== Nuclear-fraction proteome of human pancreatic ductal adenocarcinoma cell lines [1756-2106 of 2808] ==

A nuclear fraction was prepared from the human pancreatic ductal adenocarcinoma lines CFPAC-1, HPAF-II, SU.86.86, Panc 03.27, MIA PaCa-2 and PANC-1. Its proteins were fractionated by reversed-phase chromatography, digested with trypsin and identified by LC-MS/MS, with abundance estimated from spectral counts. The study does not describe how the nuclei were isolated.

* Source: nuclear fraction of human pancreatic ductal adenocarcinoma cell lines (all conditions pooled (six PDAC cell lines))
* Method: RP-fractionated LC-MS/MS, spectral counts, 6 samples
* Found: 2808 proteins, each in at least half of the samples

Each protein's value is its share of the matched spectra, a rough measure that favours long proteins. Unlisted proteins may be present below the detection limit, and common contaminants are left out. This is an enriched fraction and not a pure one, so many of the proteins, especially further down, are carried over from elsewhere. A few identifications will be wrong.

gene	description	amount (ppm)	seen_in	known_location
TIMP1	Metalloproteinase inhibitor 1	62	4/6	secreted
MORF4L2	Mortality factor 4-like protein 2	62	6/6	nucleus
ASS1	Argininosuccinate synthase	61	4/6	cytoplasm and cytosol
RBM34	RNA-binding protein 34	61	3/6	nucleus and nucleolus
PURA	Transcriptional activator protein Pur-alpha	61	6/6	nucleus
FXR1	RNA-binding protein FXR1	61	4/6	cytoplasm and cytoplasmic ribonucleoprotein granule
APRT	Adenine phosphoribosyltransferase	61	6/6	cytoplasm
RDH13	Retinol dehydrogenase 13	61	6/6	mitochondrion
SAE1	SUMO-activating enzyme subunit 1	61	4/6	nucleus
YME1L1	ATP-dependent zinc metalloprotease YME1L1	61	4/6	mitochondrion
FDXR	NADPH:adrenodoxin oxidoreductase, mitochondrial	60	6/6	mitochondrion
SIN3A	Paired amphipathic helix protein Sin3a	60	3/6	nucleus and nucleolus
TSPAN8	Tetraspanin-8	60	5/6	cell membrane
HS2ST1	Heparan sulfate 2-O-sulfotransferase 1	60	6/6	Golgi
MSH6	DNA mismatch repair protein Msh6	60	4/6	nucleus and chromosome
CCNH	Cyclin-H	60	5/6	nucleus
ETF1	Eukaryotic peptide chain release factor subunit 1	60	5/6	cytoplasm
SUCLG2	Succinate--CoA ligase [GDP-forming] subunit beta, mitochondrial	60	4/6	mitochondrion
NCBP3	Nuclear cap-binding protein subunit 3	60	5/6	nucleus and cytoplasm
RPL27A	Large ribosomal subunit protein uL15	60	5/6	cytoplasm
MTPN	Myotrophin	60	3/6	cytoplasm and nucleus
ATP6AP1	V-type proton ATPase subunit S1	60	4/6	endoplasmic reticulum and cytoplasmic vesicle
SFXN4	Sideroflexin-4	60	4/6	mitochondrion
LARP1	La-related protein 1	60	6/6	cytoplasm and cytoplasmic granule
PREP	Prolyl endopeptidase	60	3/6	cytoplasm
MARCKSL1	MARCKS-related protein	60	4/6	cytoplasm and cytoskeleton
SRRM1	Serine/arginine repetitive matrix protein 1	60	4/6	nucleus
IFITM1	Interferon-induced transmembrane protein 1	59	6/6	cell membrane and lysosome
PRKAR2A	cAMP-dependent protein kinase type II-alpha regulatory subunit	59	5/6	cytoplasm and cell membrane
MUC4	Mucin-4	59	5/6	cell membrane and secreted
VMA22	Vacuolar ATPase assembly protein VMA22	59	6/6	endosome and lysosome
RPL34	Large ribosomal subunit protein eL34	59	4/6	cytoplasm and cytosol
FMC1	Protein FMC1 homolog	59	5/6	mitochondrion
RPL21	Large ribosomal subunit protein eL21	59	5/6	cytoplasm and cytosol
OSBPL8	Oxysterol-binding protein-related protein 8	58	4/6	endoplasmic reticulum and nucleus
RCOR3	REST corepressor 3	58	6/6	nucleus
GTPBP10	GTP-binding protein 10	58	6/6	nucleus and nucleolus
POLR2A	DNA-directed RNA polymerase II subunit RPB1	58	4/6	nucleus and cytoplasm
ACOX1	Peroxisomal acyl-coenzyme A oxidase 1	58	6/6	peroxisome
EPHB4	Ephrin type-B receptor 4	58	4/6	cell membrane
PTP4A1	Protein tyrosine phosphatase type IVA 1	58	5/6	cell membrane and early endosome
SNRPF	Small nuclear ribonucleoprotein F	57	3/6	cytoplasm and cytosol
ACOT9	Acyl-coenzyme A thioesterase 9, mitochondrial	57	5/6	mitochondrion
CD151	CD151 antigen	57	5/6	cell membrane
WARS2	Tryptophan--tRNA ligase, mitochondrial	57	5/6	mitochondrion
LRRC8A	Volume-regulated anion channel subunit LRRC8A	57	5/6	cell membrane and lysosome
MED21	Mediator of RNA polymerase II transcription subunit 21	57	5/6	nucleus
STXBP2	Syntaxin-binding protein 2	57	5/6	
RPS14	Small ribosomal subunit protein uS11	56	5/6	cytoplasm and nucleus
DHX30	ATP-dependent RNA helicase DHX30	56	3/6	cytoplasm and mitochondrion
SNRPC	U1 small nuclear ribonucleoprotein C	56	4/6	nucleus
PSME4	Proteasome activator complex subunit 4	56	4/6	cytoplasm and cytosol
POLD1	DNA polymerase delta catalytic subunit	56	4/6	nucleus
B2M	Beta-2-microglobulin	56	3/6	secreted and cell surface
IPO4	Importin-4	56	4/6	cytoplasm and nucleus
UTP3	Something about silencing protein 10	56	5/6	nucleus and nucleolus
RPL28	Large ribosomal subunit protein eL28	56	4/6	cytoplasm
DIDO1	Death-inducer obliterator 1	56	5/6	cytoplasm and nucleus
DCBLD2	Discoidin, CUB and LCCL domain-containing protein 2	56	3/6	membrane
RPL31	Large ribosomal subunit protein eL31	56	5/6	cytoplasm
GATAD2A	Transcriptional repressor p66-alpha	55	3/6	nucleus and chromosome
SLC25A17	Peroxisomal membrane protein PMP34	55	4/6	cytoplasm and peroxisome
ANXA9	Annexin A9	55	4/6	
ACADS	Short-chain specific acyl-CoA dehydrogenase, mitochondrial	55	5/6	mitochondrion
ITGA1	Integrin alpha-1	55	5/6	membrane
ARF6	ADP-ribosylation factor 6	54	5/6	cytoplasm and cytosol
SLC39A14	Metal cation symporter ZIP14	54	5/6	cell membrane and apical cell membrane
MRPL48	Large ribosomal subunit protein mL48	54	5/6	mitochondrion
GNA13	Guanine nucleotide-binding protein subunit alpha-13	54	5/6	cell membrane and melanosome
CAST	Calpastatin	54	5/6	
TIMM23	Mitochondrial import inner membrane translocase subunit Tim23	54	4/6	mitochondrion
SP100	Nuclear autoantigen Sp-100	54	6/6	nucleus and pml body
SRSF3	Serine/arginine-rich splicing factor 3	54	4/6	nucleus and cytoplasm
YIPF3	Protein YIPF3	54	4/6	cell membrane and cytoplasm
CDKN2AIP	CDKN2A-interacting protein	53	6/6	nucleus and nucleoplasm
SEC13	Protein SEC13 homolog	53	4/6	cytoplasmic vesicle and copii-coated vesicle membrane
TM9SF3	Transmembrane 9 superfamily member 3	53	5/6	membrane
ELMO3	Engulfment and cell motility protein 3	53	5/6	cytoplasm
POLR2J	DNA-directed RNA polymerase II subunit RPB11-a	53	4/6	nucleus
ISOC2	Isochorismatase domain-containing protein 2	53	5/6	cytoplasm and nucleus
SRRM2	Serine/arginine repetitive matrix protein 2	53	4/6	nucleus
MISP	Mitotic interactor and substrate of PLK1	53	3/6	cell junction and focal adhesion
CTSB	Cathepsin B	53	3/6	lysosome and melanosome
EIF3I	Eukaryotic translation initiation factor 3 subunit I	53	6/6	cytoplasm
SLC25A40	Mitochondrial glutathione transporter SLC25A40	53	6/6	mitochondrion
CDC23	Cell division cycle protein 23 homolog	53	3/6	
FTSJ3	pre-rRNA 2'-O-ribose RNA methyltransferase FTSJ3	53	5/6	nucleus and nucleolus
DNAJB6	DnaJ homolog subfamily B member 6	53	4/6	cytoplasm and perinuclear region
CHMP4B	Charged multivesicular body protein 4b	53	5/6	cytoplasm and cytosol
MECP2	Methyl-CpG-binding protein 2	53	5/6	nucleus
GEMIN4	Gem-associated protein 4	52	4/6	cytoplasm and nucleus
PGAM2	Phosphoglycerate mutase 2	52	6/6	
KGD4	Alpha-ketoglutarate dehydrogenase component 4	52	4/6	mitochondrion
MEPCE	7SK snRNA methylphosphate capping enzyme	52	5/6	nucleus
PLAU	Urokinase-type plasminogen activator	52	4/6	secreted
VPS35L	VPS35 endosomal protein-sorting factor-like	52	5/6	membrane and endosome
BDH1	D-beta-hydroxybutyrate dehydrogenase, mitochondrial	52	5/6	mitochondrion
CD46	Membrane cofactor protein	52	4/6	cytoplasmic vesicle and secretory vesicle
LAMC2	Laminin subunit gamma-2	52	4/6	secreted and extracellular space
CRELD1	Protein disulfide isomerase CRELD1	52	3/6	membrane
ABHD12	Lysophosphatidylserine lipase ABHD12	52	5/6	endoplasmic reticulum
SYNGR2	Synaptogyrin-2	52	4/6	cytoplasmic vesicle membrane and cytoplasmic vesicle
MEN1	Menin	52	4/6	nucleus
EML4	Echinoderm microtubule-associated protein-like 4	52	4/6	cytoplasm and cytoskeleton
GBA1	Lysosomal acid glucosylceramidase	52	5/6	lysosome
PDAP1	28 kDa heat- and acid-stable phosphoprotein	52	4/6	
ECI1	Enoyl-CoA delta isomerase 1, mitochondrial	52	3/6	mitochondrion
HSPA14	Heat shock 70 kDa protein 14	52	5/6	cytoplasm and cytosol
VAMP3	Vesicle-associated membrane protein 3	52	3/6	early endosome membrane and recycling endosome membrane
UBA5	Ubiquitin-like modifier-activating enzyme 5	52	3/6	cytoplasm and nucleus
ALDH1B1	Aldehyde dehydrogenase X, mitochondrial	52	4/6	mitochondrion
ACO2	Aconitate hydratase, mitochondrial	51	3/6	mitochondrion
AP1G1	AP-1 complex subunit gamma-1	51	4/6	Golgi and cytoplasmic vesicle
TKFC	Triokinase/FMN cyclase	51	5/6	
BRD3	Bromodomain-containing protein 3	51	4/6	nucleus and chromosome
SCAMP3	Secretory carrier-associated membrane protein 3	51	3/6	membrane
POLDIP3	Polymerase delta-interacting protein 3	51	4/6	nucleus and cytoplasm
COL18A1	Collagen alpha-1(XVIII) chain	51	5/6	secreted and extracellular space
MPHOSPH10	U3 small nucleolar ribonucleoprotein protein MPP10	51	5/6	nucleus and nucleolus
ME3	NADP-dependent malic enzyme, mitochondrial	50	3/6	mitochondrion
TRPT1	tRNA 2'-phosphotransferase 1	50	6/6	
ARID1A	AT-rich interactive domain-containing protein 1A	50	4/6	nucleus
SERPINB1	Leukocyte elastase inhibitor	50	3/6	secreted and cytoplasm
FAM50A	Protein FAM50A	50	4/6	nucleus
USE1	Vesicle transport protein USE1	50	5/6	endoplasmic reticulum
MRPS24	Small ribosomal subunit protein uS3m	50	5/6	mitochondrion
MAN1A2	Mannosyl-oligosaccharide 1,2-alpha-mannosidase IB	50	5/6	Golgi
ACOT8	Acyl-coenzyme A thioesterase 8	50	5/6	peroxisome
BAG5	BAG family molecular chaperone regulator 5	50	4/6	
DDX28	Probable ATP-dependent RNA helicase DDX28	50	3/6	nucleus and mitochondrion
WDR82	WD repeat-containing protein 82	50	4/6	nucleus and chromosome
VPS37B	Vacuolar protein sorting-associated protein 37B	50	5/6	late endosome membrane
ERLEC1	Endoplasmic reticulum lectin 1	50	5/6	endoplasmic reticulum
C19orf25	UPF0449 protein C19orf25	50	5/6	
CIRBP	Cold-inducible RNA-binding protein	49	5/6	nucleus and nucleoplasm
BRD2	Bromodomain-containing protein 2	49	5/6	nucleus and chromosome
WDR36	WD repeat-containing protein 36	49	5/6	nucleus and nucleolus
MSH3	DNA mismatch repair protein Msh3	49	6/6	
MPG	DNA-3-methyladenine glycosylase	49	4/6	cytoplasm and mitochondrion
OS9	Protein OS-9	49	3/6	endoplasmic reticulum
CDS2	Phosphatidate cytidylyltransferase 2	49	4/6	endoplasmic reticulum
RSU1	Ras suppressor protein 1	49	6/6	
ILVBL	2-hydroxyacyl-CoA lyase 2	49	5/6	endoplasmic reticulum
PPP1R8	Nuclear inhibitor of protein phosphatase 1	49	4/6	nucleus and cytoplasm
RAI14	Ankycorbin	48	4/6	cytoplasm and cytoskeleton
ZNF185	Zinc finger protein 185	48	4/6	cytoplasm and cytoskeleton
PRSS3	Trypsin-3	48	4/6	secreted
RIGI	Antiviral innate immune response receptor RIG-I	48	6/6	cytoplasm and cell projection
MRPL18	Large ribosomal subunit protein uL18m	48	4/6	mitochondrion
RAB12	Ras-related protein Rab-12	48	4/6	recycling endosome membrane and lysosome
ECI2	Enoyl-CoA delta isomerase 2	48	5/6	mitochondrion and peroxisome
RPA2	Replication protein A 32 kDa subunit	48	6/6	nucleus and pml body
STX16	Syntaxin-16	48	4/6	Golgi and cytoplasm
TIMM17B	Mitochondrial import inner membrane translocase subunit Tim17-B	48	5/6	mitochondrion
CLPX	ATP-dependent clpX-like chaperone, mitochondrial	48	4/6	mitochondrion
PSMA3	Proteasome subunit alpha type-3	47	4/6	cytoplasm and nucleus
SUPT4H1	Transcription elongation factor SPT4	47	5/6	nucleus
CYHR1	Isoform of Q6ZMK1, Isoform 2 of Cysteine and histidine-rich protein 1	47	6/6	
CPT2	Carnitine O-palmitoyltransferase 2, mitochondrial	47	3/6	mitochondrion
LAD1	Ladinin-1	47	4/6	secreted and extracellular space
SEPHS1	Selenide, water dikinase 1	47	5/6	cell membrane and nucleus
UBE4B	Ubiquitin conjugation factor E4 B	47	5/6	cytoplasm and nucleus
MPDU1	Mannose-P-dolichol utilization defect 1 protein	47	6/6	membrane
RPS27	Small ribosomal subunit protein eS27	47	4/6	cytoplasm and nucleus
ABRACL	Costars family protein ABRACL	47	4/6	
SURF1	Surfeit locus protein 1	47	5/6	mitochondrion
LCP1	Plastin-2	46	4/6	cytoplasm and cytoskeleton
ARID2	AT-rich interactive domain-containing protein 2	46	3/6	nucleus
ILKAP	Integrin-linked kinase-associated serine/threonine phosphatase 2C	46	3/6	cytoplasm
MED9	Mediator of RNA polymerase II transcription subunit 9	46	6/6	nucleus
UBA6	Ubiquitin-like modifier-activating enzyme 6	46	4/6	
TUBB6	Tubulin beta-6 chain	46	4/6	cytoplasm and cytoskeleton
RFC1	Replication factor C subunit 1	46	4/6	nucleus
SYVN1	E3 ubiquitin-protein ligase synoviolin	46	5/6	endoplasmic reticulum
FKBP5	Peptidyl-prolyl cis-trans isomerase FKBP5	46	4/6	cytoplasm and nucleus
HMGN1	Non-histone chromosomal protein HMG-14	46	3/6	nucleus and cytoplasm
PUF60	Poly(U)-binding-splicing factor PUF60	46	3/6	nucleus
SIGMAR1	Sigma non-opioid intracellular receptor 1	46	5/6	nucleus and cytoplasmic vesicle
DTYMK	Thymidylate kinase	46	4/6	
CDK1	Cyclin-dependent kinase 1	46	5/6	nucleus and cytoplasm
NDUFB3	NADH dehydrogenase [ubiquinone] 1 beta subcomplex subunit 3	46	4/6	mitochondrion
TMEM165	Putative divalent cation/proton antiporter TMEM165	46	6/6	Golgi
SEC62	Translocation protein SEC62	45	5/6	endoplasmic reticulum
JAGN1	Protein jagunal homolog 1	45	4/6	endoplasmic reticulum
TAF15	TATA-binding protein-associated factor 2N	45	4/6	nucleus and cytoplasm
PDCD5	Programmed cell death protein 5	45	3/6	
RO60	RNA-binding protein RO60	45	4/6	cytoplasm
PITRM1	Presequence protease, mitochondrial	45	4/6	mitochondrion
DNM1L	Dynamin-1-like protein	45	4/6	cytoplasm and cytosol
EXOSC7	Exosome complex component RRP42	45	4/6	nucleus and nucleolus
BAG2	BAG family molecular chaperone regulator 2	45	5/6	
ASCC2	Activating signal cointegrator 1 complex subunit 2	45	5/6	nucleus
BCCIP	BRCA2 and CDKN1A-interacting protein	45	5/6	nucleus and cytoplasm
CAVIN2	Caveolae-associated protein 2	45	5/6	cytoplasm and cytosol
CNDP2	Cytosolic non-specific dipeptidase	45	3/6	cytoplasm
VPS50	Syndetin	45	4/6	recycling endosome and membrane
GID8	Glucose-induced degradation protein 8 homolog	45	5/6	cytoplasm and nucleus
SAR1B	Small COPII coat GTPase SAR1B	45	3/6	endoplasmic reticulum and Golgi
RBM15	RNA-binding protein 15	45	3/6	nucleus and nucleoplasm
CHERP	Calcium homeostasis endoplasmic reticulum protein	45	5/6	cytoplasm and perinuclear region
SLX9	Ribosome biogenesis protein SLX9 homolog	45	5/6	nucleus and nucleolus
C6orf120	UPF0669 protein C6orf120	45	5/6	secreted
NOSIP	Nitric oxide synthase-interacting protein	45	3/6	cytoplasm and nucleus
DDAH1	N(G),N(G)-dimethylarginine dimethylaminohydrolase 1	45	6/6	
NOP16	Nucleolar protein 16	44	5/6	nucleus and nucleolus
CTBP2	C-terminal-binding protein 2	44	4/6	nucleus and synapse
IDE	Insulin-degrading enzyme	44	5/6	cytoplasm and cytosol
HIP1R	Huntingtin-interacting protein 1-related protein	44	3/6	cytoplasm and perinuclear region
SLC12A2	Solute carrier family 12 member 2	44	3/6	basolateral cell membrane
STX6	Syntaxin-6	44	5/6	Golgi and recycling endosome membrane
SGF29	SAGA-associated factor 29	44	4/6	nucleus
ERP44	Endoplasmic reticulum resident protein 44	44	3/6	endoplasmic reticulum
STUB1	E3 ubiquitin-protein ligase CHIP	44	5/6	cytoplasm and nucleus
MFN2	Mitofusin-2	44	5/6	mitochondrion
CDC42BPB	Serine/threonine-protein kinase MRCK beta	44	3/6	cytoplasm and cell membrane
PYCR1	Pyrroline-5-carboxylate reductase 1, mitochondrial	44	3/6	mitochondrion
CDC37	Hsp90 co-chaperone Cdc37	44	6/6	cytoplasm
WDR43	WD repeat-containing protein 43	44	4/6	nucleus and nucleolus
CYB5A	Cytochrome b5	44	5/6	endoplasmic reticulum and microsome membrane
COTL1	Coactosin-like protein	44	5/6	cytoplasm and cytoskeleton
CBX5	Chromobox protein homolog 5	44	3/6	nucleus and chromosome
TMEM126B	Complex I assembly factor TMEM126B, mitochondrial	44	6/6	mitochondrion
SDC4	Syndecan-4	44	3/6	membrane and secreted
NAXE	NAD(P)H-hydrate epimerase	44	5/6	mitochondrion and secreted
MED8	Mediator of RNA polymerase II transcription subunit 8	44	6/6	nucleus
TXLNA	Alpha-taxilin	43	3/6	
ERCC2	General transcription and DNA repair factor IIH helicase subunit XPD	43	5/6	nucleus and cytoplasm
IDH3A	Isocitrate dehydrogenase [NAD] subunit alpha, mitochondrial	43	4/6	mitochondrion
ICAM2	Intercellular adhesion molecule 2	43	3/6	membrane and cell projection
SPCS1	Signal peptidase complex subunit 1	43	5/6	endoplasmic reticulum
AKR1A1	Aldo-keto reductase family 1 member A1	43	4/6	cytoplasm and cytosol
BCL2L1	Bcl-2-like protein 1	43	5/6	mitochondrion and cytoplasmic vesicle
MAU2	MAU2 chromatid cohesion factor homolog	43	3/6	nucleus and nucleoplasm
IMPDH2	Inosine-5'-monophosphate dehydrogenase 2	43	3/6	cytoplasm and nucleus
MDN1	Midasin	43	4/6	nucleus and nucleolus
PSMA6	Proteasome subunit alpha type-6	43	5/6	cytoplasm and nucleus
HEATR3	HEAT repeat-containing protein 3	43	5/6	
CSNK2A2	Casein kinase II subunit alpha'	43	4/6	nucleus and cytoplasm
MUC16	Mucin-16	43	3/6	cell membrane and secreted
IFITM3	Interferon-induced transmembrane protein 3	43	3/6	cell membrane and late endosome membrane
TAX1BP3	Tax1-binding protein 3	43	5/6	cytoplasm and nucleus
UGT8	2-hydroxyacylsphingosine 1-beta-galactosyltransferase	43	3/6	membrane and endoplasmic reticulum
RANBP6	Ran-binding protein 6	43	3/6	cytoplasm and nucleus
ABCB8	Mitochondrial potassium channel ATP-binding subunit	43	4/6	mitochondrion
POLRMT	DNA-directed RNA polymerase, mitochondrial	43	4/6	mitochondrion
EEF1E1	Eukaryotic translation elongation factor 1 epsilon-1	43	6/6	cytoplasm and cytosol
GTF3C5	General transcription factor 3C polypeptide 5	43	4/6	nucleus
ATL2	Atlastin-2	42	5/6	endoplasmic reticulum
MCFD2	Multiple coagulation factor deficiency protein 2	42	3/6	endoplasmic reticulum and Golgi
EPS15L1	Epidermal growth factor receptor substrate 15-like 1	42	3/6	cell membrane and nucleus
ADNP	Activity-dependent neuroprotector homeobox protein	42	4/6	nucleus and chromosome
OXCT1	Succinyl-CoA:3-ketoacid coenzyme A transferase 1, mitochondrial	42	5/6	mitochondrion
MT-CO1	Cytochrome c oxidase subunit 1	42	4/6	mitochondrion
RPUSD4	Pseudouridylate synthase RPUSD4, mitochondrial	42	5/6	mitochondrion and nucleus
TMA16	Translation machinery-associated protein 16	42	3/6	nucleus
UTP23	rRNA-processing protein UTP23 homolog	42	5/6	nucleus and nucleolus
IVD	Isovaleryl-CoA dehydrogenase, mitochondrial	42	5/6	mitochondrion
NCAPG2	Condensin-2 complex subunit G2	42	5/6	nucleus
EIF3D	Eukaryotic translation initiation factor 3 subunit D	42	5/6	cytoplasm
RCL1	RNA 3'-terminal phosphate cyclase-like protein	42	4/6	nucleus and nucleolus
TRIR	Telomerase RNA component interacting RNase	42	4/6	
MRPS16	Small ribosomal subunit protein bS16m	42	6/6	mitochondrion
DDX55	ATP-dependent RNA helicase DDX55	42	4/6	nucleus and nucleoplasm
GMFB	Glia maturation factor beta	42	6/6	
POLR1E	DNA-directed RNA polymerase I subunit RPA49	41	5/6	nucleus and nucleolus
SMS	Spermine synthase	41	5/6	
DEGS1	Sphingolipid delta(4)-desaturase DES1	41	5/6	mitochondrion and endoplasmic reticulum
FKBP2	Peptidyl-prolyl cis-trans isomerase FKBP2	41	4/6	endoplasmic reticulum
CCNC	Cyclin-C	41	4/6	nucleus
TSNAX	Translin-associated protein X	41	5/6	cytoplasm and perinuclear region
PPP6R3	Serine/threonine-protein phosphatase 6 regulatory subunit 3	41	3/6	cytoplasm and nucleus
PLGRKT	Plasminogen receptor (KT)	41	4/6	cell membrane
HMGA2	High mobility group protein HMGI-C	41	4/6	nucleus
CDK2AP1	Cyclin-dependent kinase 2-associated protein 1	41	6/6	nucleus and chromosome
BAX	Apoptosis regulator BAX	41	5/6	mitochondrion and cytoplasm
TRIO	Triple functional domain protein	41	4/6	cytoplasm and cell projection
EIF1AX	Eukaryotic translation initiation factor 1A, X-chromosomal	41	3/6	cytoplasm
TTN	Titin	41	5/6	cytoplasm and nucleus
RPP38	Ribonuclease P protein subunit p38	40	6/6	nucleus and nucleolus
ASH2L	Set1/Ash2 histone methyltransferase complex subunit ASH2	40	5/6	nucleus
KDELR2	ER lumen protein-retaining receptor 2	40	4/6	endoplasmic reticulum and Golgi
GRB2	Growth factor receptor-bound protein 2	40	5/6	nucleus and cytoplasm
MYO18A	Isoform of Q92614, Unconventional myosin-XVIIIa	40	4/6	
RHBDD2	Rhomboid domain-containing protein 2	40	5/6	Golgi
MTFP1	Mitochondrial fission process protein 1	40	4/6	mitochondrion
METAP2	Methionine aminopeptidase 2	40	5/6	cytoplasm
SMARCA1	SWI/SNF-related matrix-associated actin-dependent regulator of chromatin subfamily A member 1	40	3/6	nucleus and chromosome
CFAP20	Cilia- and flagella-associated protein 20	40	5/6	nucleus and cytoplasm
CDIPT	CDP-diacylglycerol--inositol 3-phosphatidyltransferase	40	6/6	endoplasmic reticulum and cell membrane
HAT1	Histone acetyltransferase type B catalytic subunit	40	5/6	nucleus and mitochondrion
CXADR	Coxsackievirus and adenovirus receptor	40	5/6	cell membrane and basolateral cell membrane
NFIC	Nuclear factor 1 C-type	39	4/6	nucleus
REEP6	Receptor expression-enhancing protein 6	39	4/6	endoplasmic reticulum and cytoplasmic vesicle
CTR9	RNA polymerase-associated protein CTR9 homolog	39	5/6	nucleus
NCBP2AS2	Protein NCBP2AS2	39	5/6	
YES1	Tyrosine-protein kinase Yes	39	4/6	cell membrane and cytoplasm
MPRIP	Myosin phosphatase Rho-interacting protein	39	4/6	cytoplasm and cytoskeleton
PAK2	Serine/threonine-protein kinase PAK 2	39	3/6	cytoplasm and nucleus
PYGL	Glycogen phosphorylase, liver form	39	4/6	cytoplasm and cytosol
UTP15	U3 small nucleolar RNA-associated protein 15 homolog	39	5/6	nucleus and nucleolus
ACADM	Medium-chain specific acyl-CoA dehydrogenase, mitochondrial	39	4/6	mitochondrion
MARVELD1	MARVEL domain-containing protein 1	39	4/6	cell membrane and cytoplasm
TAF10	Transcription initiation factor TFIID subunit 10	39	5/6	nucleus
PRXL2A	Peroxiredoxin-like 2A	39	3/6	cytoplasm and secreted
RNMT	mRNA cap guanine-N(7) methyltransferase	39	6/6	nucleus
TRMT61A	tRNA (adenine(58)-N(1))-methyltransferase catalytic subunit TRMT61A	39	5/6	nucleus
CNBP	CCHC-type zinc finger nucleic acid binding protein	39	4/6	nucleus and cytoplasm
NAA15	N-alpha-acetyltransferase 15, NatA auxiliary subunit	39	5/6	cytoplasm and nucleus
GDAP1	Ganglioside-induced differentiation-associated protein 1	38	4/6	mitochondrion and cytoplasm
SEC23A	Protein transport protein Sec23A	38	4/6	cytoplasmic vesicle and copii-coated vesicle membrane
HMG20A	High mobility group protein 20A	38	5/6	nucleus
MRPS15	Small ribosomal subunit protein uS15m	38	5/6	mitochondrion
PDXK	Pyridoxal kinase	38	5/6	cytoplasm and cytosol
HSDL2	Hydroxysteroid dehydrogenase-like protein 2	38	6/6	peroxisome and mitochondrion
MMAB	Corrinoid adenosyltransferase MMAB	38	3/6	mitochondrion
NUMB	Protein numb homolog	38	6/6	cell membrane and endosome membrane
SYNJ2BP	Synaptojanin-2-binding protein	38	5/6	mitochondrion
PPP1R10	Serine/threonine-protein phosphatase 1 regulatory subunit 10	38	4/6	nucleus and chromosome
SPTLC2	Serine palmitoyltransferase 2	38	5/6	endoplasmic reticulum
HLTF	Helicase-like transcription factor	38	4/6	cytoplasm and nucleus
ACADSB	Short/branched chain specific acyl-CoA dehydrogenase, mitochondrial	38	5/6	mitochondrion
POLR2C	DNA-directed RNA polymerase II subunit RPB3	38	4/6	nucleus
MPZL1	Myelin protein zero-like protein 1	38	6/6	membrane
PEX16	Peroxisomal membrane protein PEX16	38	3/6	peroxisome
HELLS	Lymphoid-specific helicase	37	3/6	nucleus
GOLIM4	Golgi integral membrane protein 4	37	4/6	Golgi and endosome membrane
CUTA	Protein CutA	37	5/6	
RPP14	Ribonuclease P protein subunit p14	37	5/6	nucleus and nucleolus
HMGB3	High mobility group protein B3	37	6/6	nucleus and chromosome
ERAP2	Endoplasmic reticulum aminopeptidase 2	37	3/6	endoplasmic reticulum
MCAT	Malonyl-CoA-acyl carrier protein transacylase, mitochondrial	37	5/6	mitochondrion
ELOC	Elongin-C	37	4/6	nucleus
MRPS33	Small ribosomal subunit protein mS33	37	6/6	mitochondrion
TAF6L	TAF6-like RNA polymerase II p300/CBP-associated factor-associated factor 65 kDa subunit 6L	37	3/6	nucleus
CNPY2	Protein canopy homolog 2	37	6/6	endoplasmic reticulum
ALG12	Dol-P-Man:Man(7)GlcNAc(2)-PP-Dol alpha-1,6-mannosyltransferase	37	4/6	endoplasmic reticulum
TM7SF2	Delta(14)-sterol reductase TM7SF2	37	5/6	microsome membrane and endoplasmic reticulum
SLC30A9	Proton-coupled zinc antiporter SLC30A9, mitochondrial	37	3/6	mitochondrion and nucleus
DSC2	Desmocollin-2	37	3/6	cell membrane and cell junction
MYO19	Unconventional myosin-XIX	37	4/6	mitochondrion and cytoplasm
CASK	Peripheral plasma membrane protein CASK	37	5/6	nucleus and cytoplasm
HTRA2	Serine protease HTRA2, mitochondrial	37	4/6	mitochondrion and endoplasmic reticulum
MBNL2	Muscleblind-like protein 2	37	3/6	nucleus and cytoplasm
EIF1	Eukaryotic translation initiation factor 1	37	5/6	cytoplasm
ACOT7	Cytosolic acyl coenzyme A thioester hydrolase	37	5/6	cytoplasm and cytosol
ETHE1	Persulfide dioxygenase ETHE1, mitochondrial	37	5/6	cytoplasm and nucleus
PNP	Purine nucleoside phosphorylase	37	3/6	cytoplasm
EP300	Histone acetyltransferase p300	37	3/6	cytoplasm and nucleus
RPL37A	Large ribosomal subunit protein eL43	37	5/6	cytoplasm
STT3B	Dolichyl-diphosphooligosaccharide--protein glycosyltransferase subunit STT3B	37	4/6	endoplasmic reticulum
EIF2B5	Translation initiation factor eIF2B subunit epsilon	37	4/6	cytoplasm and cytosol